Title: Transcription factor Sp4 (Sp4) in Mus musculus

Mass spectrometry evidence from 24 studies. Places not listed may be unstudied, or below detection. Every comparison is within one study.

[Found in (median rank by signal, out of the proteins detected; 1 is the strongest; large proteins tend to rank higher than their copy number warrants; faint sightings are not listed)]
• induced regulatory T cells | rank 1600 of 3800 (1 study)
• retina | rank 2400 of 5900 (4 studies, 660 to 3400)
• T cells | rank 2500 of 5100 (2 studies, 2300 to 2600)
• naive CD4+ T cells | rank 2900 of 4500 (1 study)
• CD4+ T cells | rank 4000 of 7100 (3 studies, 3200 to 5100)
• cortical neurons | rank 4900 of 8600 (1 study)
• B cells | rank 4600 of 6800 (2 studies, 3900 to 5200)
• anterior presomitic mesoderm | rank 5000 of 7800 (1 study)
• somites | rank 5000 of 7800 (1 study)
• posterior presomitic mesoderm | rank 5200 of 7800 (1 study)

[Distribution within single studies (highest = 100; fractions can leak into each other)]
• fractions of neural stem cells: nucleus 100, whole 22, cytosol 17
• cerebellum 100, olfactory bulb 53, septum 28, tectum 24, down to striatum 22

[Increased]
• Myc knockout vs control [splenic follicular B cells from mice, sorted and activated in culture with anti-IgM and IL-4 for 24 h]: 1.9x (n=3)
• IL-4 vs untreated [cultured primary mouse mast cells]: 1.6x (n=4)
• IgE and IL-4 vs untreated [cultured primary mouse mast cells]: 1.7x (n=4)
• rod-specific Vhl knockout vs control [outer nuclear layer of retinas from 2.5-month-old mice]: 1.5x (n=6)

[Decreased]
• LPS + IL-4 stimulation vs naive [primary B cells from mouse lymph nodes, activated in culture]: 3.2x (n=3)
• activated vs naive [primary B cells from mouse lymph nodes]: 2.6x (n=3)
• LPS and IL-4 (24 h) vs naive [CD19+ B cells sorted from lymph nodes of adult C57BL/6 mice]: 91x (n=3)
• anti-IgM + anti-CD40 + IL-4 (40 h) vs naive [B cells purified from lymph nodes of adult C57BL/6 mice]: 3.3x (n=3)
• anti-IgM + IL-4 (40 h) vs naive [B cells purified from lymph nodes of adult C57BL/6 mice]: 3.3x (n=3)
• GATA-2 -77 enhancer mutant vs wild type [FACS-sorted blood progenitor cells from mice]: 1.8x (n=3)
• CD3/CD28 stimulation for 48 h vs not stimulated, Foxk1 knockout [CD8+ T cells from wild-type mice]: 3.9x (n=4)
• AdipoR1 knockout vs wild type [neural retina of mice]: quantified only in WT retina (n=6)

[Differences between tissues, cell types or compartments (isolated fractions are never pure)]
• cerebellum vs frontal cortex [Mus musculus]: 3.5x higher (n=8)
• nucleus vs whole cell input [mouse neural stem cells]: 4.6x higher (n=4)
• nucleus vs cytosol [mouse neural stem cells]: 5.7x higher (n=4)

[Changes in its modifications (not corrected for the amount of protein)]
• S765 phosphorylation (Q62445): ruxolitinib and EPO vs EPO alone, wild-type JAK2 [mouse Ba/F3 pro-B cells expressing JAK2]: quantified only in WT RUX+EPO (n=4)
• S768 phosphorylation (Q62445): 72 h of epiblast-like cell induction vs untreated [mouse embryonic stem cells (E14TG2a) differentiated towards epiblast-like cells]: 2.8x higher (n=4)